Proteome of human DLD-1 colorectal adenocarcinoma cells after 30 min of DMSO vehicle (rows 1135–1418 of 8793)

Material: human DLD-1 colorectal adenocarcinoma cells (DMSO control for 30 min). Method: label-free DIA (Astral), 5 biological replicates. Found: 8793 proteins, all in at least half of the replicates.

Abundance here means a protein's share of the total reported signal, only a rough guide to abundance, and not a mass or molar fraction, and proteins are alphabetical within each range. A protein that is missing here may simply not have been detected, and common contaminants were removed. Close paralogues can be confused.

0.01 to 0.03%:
* ABCD3, ATP-binding cassette sub-family D member 3
* ABHD10, Palmitoyl-protein thioesterase ABHD10, mitochondrial
* ABHD11, sn-1-specific diacylglycerol lipase ABHD11
* ACAD9, Complex I assembly factor ACAD9, mitochondrial
* ACADVL, Very long-chain specific acyl-CoA dehydrogenase, mitochondrial
* ACO1, Cytoplasmic aconitate hydratase
* ACSL3, Fatty acid CoA ligase Acsl3
* ADAR, Double-stranded RNA-specific adenosine deaminase
* ADK, Adenosine kinase
* AFG2A, ATPase family gene 2 protein homolog A
* AIMP2, Aminoacyl tRNA synthase complex-interacting multifunctional protein 2
* AK3, GTP:AMP phosphotransferase AK3, mitochondrial
* AKAP9, A-kinase anchor protein 9
* AKR1B1, Aldo-keto reductase family 1 member B1
* AKR7A2, Aflatoxin B1 aldehyde reductase member 2
* ALDH7A1, Alpha-aminoadipic semialdehyde dehydrogenase
* AP2B1, AP-2 complex subunit beta
* APLP2, Amyloid beta precursor like protein 2
* APMAP, Adipocyte plasma membrane-associated protein
* ARF6, ADP-ribosylation factor 6
* ARHGEF16, Rho guanine nucleotide exchange factor 16
* ARL1, ADP-ribosylation factor-like protein 1
* ARMC6, Armadillo repeat-containing protein 6
* ARPC4, Actin-related protein 2/3 complex subunit 4
* ARPC5L, Actin-related protein 2/3 complex subunit 5-like protein
* ASPH, Aspartyl/asparaginyl beta-hydroxylase
* ATAD3A, ATPase family AAA domain-containing protein 3A
* ATAD3B, ATPase family AAA domain-containing protein 3B
* ATP5F1E/ATP5F1EP2, ATP synthase F(1) complex subunit epsilon, mitochondrial
* ATP5ME, ATP synthase F(0) complex subunit e, mitochondrial
* ATP6V1G1, V-type proton ATPase subunit G 1
* ATP6V1H, V-type proton ATPase subunit H
* BZW2, eIF5-mimic protein 1
* CARS1, Cysteine--tRNA ligase, cytoplasmic
* CASP3, Caspase-3
* CCAR2, Cell cycle and apoptosis regulator protein 2
* CD81, CD81 antigen
* CD99, CD99 antigen
* CHCHD3, MICOS complex subunit MIC19
* CHD4, Chromodomain-helicase-DNA-binding protein 4
* CHMP4A, Charged multivesicular body protein 4a
* CHMP4B, Charged multivesicular body protein 4b
* CMPK1, UMP-CMP kinase
* COASY, Bifunctional coenzyme A synthase
* COPS2, COP9 signalosome complex subunit 2
* COPS3, COP9 signalosome complex subunit 3
* COPS4, COP9 signalosome complex subunit 4
* COX20, Cytochrome c oxidase assembly protein COX20, mitochondrial
* COX5B, Cytochrome c oxidase subunit 5B, mitochondrial
* COX7C, Cytochrome c oxidase subunit 7C, mitochondrial
* CPNE1, Copine-1
* CRKL, Crk-like protein
* CSDE1, Cold shock domain-containing protein E1
* CUTA, Protein CutA
* CYB5A, Cytochrome b5
* CYP51A1, Lanosterol 14-alpha demethylase
* DBNL, Drebrin-like protein
* DCTN2, Dynactin subunit 2
* DDX39A, ATP-dependent RNA helicase DDX39A
* DDX42, ATP-dependent RNA helicase DDX42
* DECR1, 2,4-dienoyl-CoA reductase [(3E)-enoyl-CoA-producing], mitochondrial
* DIABLO, Diablo IAP-binding mitochondrial protein
* DIAPH1, Protein diaphanous homolog 1
* DLD, Dihydrolipoyl dehydrogenase, mitochondrial
* DLG1, Disks large homolog 1
* DNAJC3, DnaJ homolog subfamily C member 3
* DPEP1, Dipeptidase 1
* DTYMK, Thymidylate kinase
* EBNA1BP2, Probable rRNA-processing protein EBP2
* ECI2, Enoyl-CoA delta isomerase 2
* ELOB, Elongin-B
* ERLIN2, Erlin-2
* ESD, S-formylglutathione hydrolase
* ETF1, Eukaryotic peptide chain release factor subunit 1
* FAM162A, Protein FAM162A
* FAM3C, Protein FAM3C
* FAM98B, Protein FAM98B
* FSCN1, Fascin
* FXR1, RNA-binding protein FXR1
* GLS, Glutaminase kidney isoform, mitochondrial
* GMFB, Glia maturation factor beta
* GNAI2, Guanine nucleotide-binding protein G(i) subunit alpha-2
* GNAI3, Guanine nucleotide-binding protein G(i) subunit alpha-3
* GNAS, Guanine nucleotide-binding protein G(s) subunit alpha isoforms XLas
* GOLGA5, Golgin subfamily A member 5
* GORASP2, Golgi reassembly-stacking protein 2
* GPD2, Glycerol-3-phosphate dehydrogenase, mitochondrial
* H1-0, Histone H1.0
* HACD3, Very-long-chain (3R)-3-hydroxyacyl-CoA dehydratase 3
* HEATR1, HEAT repeat-containing protein 1
* HEBP1, Heme-binding protein 1
* HEXB, Beta-hexosaminidase subunit beta
* HEXIM1, Protein HEXIM1
* HIBADH, 3-hydroxyisobutyrate dehydrogenase, mitochondrial
* HLA-E, HLA class I histocompatibility antigen, alpha chain E
* HMGA1, High mobility group protein HMG-I/HMG-Y
* HMOX2, Heme oxygenase 2
* HSBP1, Heat shock factor-binding protein 1
* HSDL2, Hydroxysteroid dehydrogenase-like protein 2
* HUWE1, E3 ubiquitin-protein ligase HUWE1
* IARS2, Isoleucine--tRNA ligase, mitochondrial
* ICAM1, Intercellular adhesion molecule 1
* IDH3B, Isocitrate dehydrogenase [NAD] subunit beta, mitochondrial
* ILKAP, Integrin-linked kinase-associated serine/threonine phosphatase 2C
* KHDRBS3, KH domain-containing, RNA-binding, signal transduction-associated protein 3
* KLC1, Kinesin light chain 1
* KRAS, GTPase KRas
* KRI1, Protein KRI1 homolog
* KYAT3, Kynurenine--oxoglutarate transaminase 3
* LAMTOR3, Ragulator complex protein LAMTOR3
* LARP1, La-related protein 1
* LARS1, Leucine--tRNA ligase, cytoplasmic
* LETM1, Mitochondrial proton/calcium exchanger protein
* LIMA1, LIM domain and actin-binding protein 1
* LIN7C, Protein lin-7 homolog C
* LONP1, Lon protease homolog, mitochondrial
* LRPAP1, Alpha-2-macroglobulin receptor-associated protein
* LRRC47, Leucine-rich repeat-containing protein 47
* LSM6, U6 snRNA-associated Sm-like protein LSm6
* LYAR, Cell growth-regulating nucleolar protein
* LYPLA1, Acyl-protein thioesterase 1
* MACROH2A2, Core histone macro-H2A.2
* MAP2K1, Dual specificity mitogen-activated protein kinase kinase 1
* MAP2K2, Dual specificity mitogen-activated protein kinase kinase 2
* MAPK1, Mitogen-activated protein kinase 1
* MAT2B, Methionine adenosyltransferase 2 subunit beta
* MESD, LRP chaperone MESD
* MGST3, Glutathione S-transferase 3, mitochondrial
* MIX23, Protein MIX23
* MLEC, Malectin
* MOB1A/MOB1B, MOB kinase activator 1A
* MOV10, Helicase MOV-10
* MPHOSPH10, U3 small nucleolar ribonucleoprotein protein MPP10
* MSI2, RNA-binding protein Musashi homolog 2
* MTREX, Exosome RNA helicase MTR4
* MVP, Major vault protein
* MYDGF, Myeloid-derived growth factor
* NAT10, RNA cytidine acetyltransferase
* NCKAP1, Nck-associated protein 1
* NDUFAF4, NADH dehydrogenase [ubiquinone] 1 alpha subcomplex assembly factor 4
* NDUFS4, NADH dehydrogenase [ubiquinone] iron-sulfur protein 4, mitochondrial
* NDUFV1, NADH dehydrogenase [ubiquinone] flavoprotein 1, mitochondrial
* NIFK, MKI67 FHA domain-interacting nucleolar phosphoprotein
* NIPSNAP1, Protein NipSnap homolog 1
* NOC2L, Nucleolar complex protein 2 homolog
* NSDHL, Sterol-4-alpha-carboxylate 3-dehydrogenase, decarboxylating
* NSFL1C, NSFL1 cofactor p47
* NUDT21, Cleavage and polyadenylation specificity factor subunit 5
* NUP93, Nuclear pore complex protein Nup93
* OCLN, Occludin
* PAFAH1B1, Platelet-activating factor acetylhydrolase IB subunit beta
* PAIP1, Polyadenylate-binding protein-interacting protein 1
* PAXBP1, PAX3- and PAX7-binding protein 1
* PCYOX1, Prenylcysteine oxidase 1
* PDCL3, Phosducin-like protein 3
* PFDN4, Prefoldin subunit 4
* PGLS, 6-phosphogluconolactonase
* PGP, Glycerol-3-phosphate phosphatase
* PHPT1, 14 kDa phosphohistidine phosphatase
* PMM2, Phosphomannomutase 2
* PMPCA, Mitochondrial-processing peptidase subunit alpha
* PNN, Pinin
* PNPO, Pyridoxine-5'-phosphate oxidase
* PPME1, Protein phosphatase methylesterase 1
* PPP1CC, Serine/threonine-protein phosphatase PP1-gamma catalytic subunit
* PPP1R7, Protein phosphatase 1 regulatory subunit 7
* PPP2R5D, Serine/threonine-protein phosphatase 2A 56 kDa regulatory subunit delta isoform
* PPT1, Palmitoyl-protein thioesterase 1
* PQBP1, Polyglutamine-binding protein 1
* PTPA, Serine/threonine-protein phosphatase 2A activator
* PTRHD1, Putative peptidyl-tRNA hydrolase PTRHD1
* PYCR2, Pyrroline-5-carboxylate reductase 2
* QARS1, Glutamine--tRNA ligase
* RAB18, Ras-related protein Rab-18
* RAB1B, Ras-related protein Rab-1B
* RAB2B, Ras-related protein Rab-2B
* RAB6A, Ras-related protein Rab-6A
* RAE1, mRNA export factor RAE1
* RALA, Ras-related protein Ral-A
* RANGAP1, Ran GTPase-activating protein 1
* RBM4, RNA-binding protein 4
* RER1, Protein RER1
* RPL36AL, Ribosomal protein eL42-like
* RPS27L, Ribosomal protein eS27-like
* RRM2, Ribonucleoside-diphosphate reductase subunit M2
* RRP9, U3 small nucleolar RNA-interacting protein 2
* RRS1, Ribosome biogenesis regulatory protein homolog
* S100A13, Protein S100-A13
* S100A4, Protein S100-A4
* SAFB, Scaffold attachment factor B1
* SAR1B, Small COPII coat GTPase SAR1B
* SCAMP1, Secretory carrier-associated membrane protein 1
* SCAMP3, Secretory carrier-associated membrane protein 3
* SCD, Stearoyl-CoA desaturase
* SCO1, Protein SCO1 homolog, mitochondrial
* SDC1, Syndecan-1
* SDHB, Succinate dehydrogenase [ubiquinone] iron-sulfur subunit, mitochondrial
* SEC24C, Protein transport protein Sec24C
* SELENOI, Ethanolaminephosphotransferase 1
* SERPINB6, Serpin B6
* SF3B6, Splicing factor 3B subunit 6
* SHMT1, Serine hydroxymethyltransferase, cytosolic
* SHTN1, Shootin-1
* SLC25A10, Mitochondrial dicarboxylate carrier
* SLC25A11, Mitochondrial 2-oxoglutarate/malate carrier protein
* SLC25A4, ADP/ATP translocase 1
* SLK, STE20-like serine/threonine-protein kinase
* SMARCA5, SWI/SNF-related matrix-associated actin-dependent regulator of chromatin subfamily A member 5
* SMG8, Nonsense-mediated mRNA decay factor SMG8
* SNRNP40, U5 small nuclear ribonucleoprotein 40 kDa protein
* SNX12, Sorting nexin-12
* SNX2, Sorting nexin-2
* SNX5, Sorting nexin-5
* SPINT1, Kunitz-type protease inhibitor 1
* SPINT2, Kunitz-type protease inhibitor 2
* SRP68, Signal recognition particle subunit SRP68
* SRPRB, Signal recognition particle receptor subunit beta
* SRSF11, Serine/arginine-rich splicing factor 11
* STX7, Syntaxin-7
* SUCLA2, Succinate--CoA ligase [ADP-forming] subunit beta, mitochondrial
* SUMF2, Inactive C-alpha-formylglycine-generating enzyme 2
* TACSTD2, Tumor-associated calcium signal transducer 2
* TAOK1, Serine/threonine-protein kinase TAO1
* TFAM, Transcription factor A, mitochondrial
* TFG, Protein TFG
* THOP1, Thimet oligopeptidase
* TIMM50, Mitochondrial import inner membrane translocase subunit TIM50
* TJP1, Tight junction protein 1
* TMED4, Transmembrane emp24 domain-containing protein 4
* TMOD3, Tropomodulin-3
* TOMM34, Mitochondrial import receptor subunit TOM34
* TOR1AIP2, Torsin-1A-interacting protein 2
* TSNAX, Translin-associated protein X
* TSPO, Translocator protein
* TWF2, Twinfilin-2
* TXN2, Thioredoxin, mitochondrial
* UBA5, Ubiquitin-like modifier-activating enzyme 5
* UBXN1, UBX domain-containing protein 1
* UROD, Uroporphyrinogen decarboxylase
* VAMP2, Vesicle-associated membrane protein 2
* VPS4B, Vacuolar protein sorting-associated protein 4B
* WDR12, Ribosome biogenesis protein WDR12
* XRN2, 5'-3' exoribonuclease 2
* YTHDF2, YTH domain-containing family protein 2

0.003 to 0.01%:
* ABCB1, ATP-dependent translocase ABCB1
* ABCF2, ATP-binding cassette sub-family F member 2
* ACSL4, Long-chain-fatty-acid--CoA ligase 4
* AK4, Adenylate kinase 4, mitochondrial
* AP2M1, AP-2 complex subunit mu
* AP3D1, AP-3 complex subunit delta-1
* BAG6, Large proline-rich protein BAG6
* BCAS2, Pre-mRNA-splicing factor SPF27
* CDC5L, Cell division cycle 5-like protein
* DHX8, ATP-dependent RNA helicase DHX8
* DPM3, Dolichol-phosphate mannosyltransferase subunit 3
* FKBP9, Peptidyl-prolyl cis-trans isomerase FKBP9
* GLOD4, Glyoxalase domain-containing protein 4
* GLRX5, Glutaredoxin-related protein 5, mitochondrial
* GNPDA1, Glucosamine-6-phosphate deaminase 1
* HDDC2, 5'-deoxynucleotidase HDDC2
* ITPA, Inosine triphosphate pyrophosphatase
* KIF7, Kinesin-like protein KIF7
* LPP, Lipoma-preferred partner
* LSM2, U6 snRNA-associated Sm-like protein LSm2
* LSM3, U6 snRNA-associated Sm-like protein LSm3
* MMS19, MMS19 nucleotide excision repair protein homolog
* MTDH, Protein LYRIC
* NDUFB11, NADH dehydrogenase [ubiquinone] 1 beta subcomplex subunit 11, mitochondrial
* NDUFS2, NADH dehydrogenase [ubiquinone] iron-sulfur protein 2, mitochondrial
* NPC2, NPC intracellular cholesterol transporter 2
* PDCD10, Programmed cell death protein 10
* PDHA1, Pyruvate dehydrogenase E1 component subunit alpha, somatic form, mitochondrial
* PRKAR1A, cAMP-dependent protein kinase type I-alpha regulatory subunit
* PRPSAP2, Phosphoribosyl pyrophosphate synthase-associated protein 2
* RAVER1, Ribonucleoprotein PTB-binding 1
* RDX, Radixin
* RHOB, Rho-related GTP-binding protein RhoB
* SCAMP2, Secretory carrier-associated membrane protein 2
* TBRG4, FAST kinase domain-containing protein 4
* TIMM13, Mitochondrial import inner membrane translocase subunit Tim13
* TMEM205, Transmembrane protein 205
* TRIM25, E3 ubiquitin/ISG15 ligase TRIM25
* UCHL5, Ubiquitin carboxyl-terminal hydrolase isozyme L5
* UTP20, Small subunit processome component 20 homolog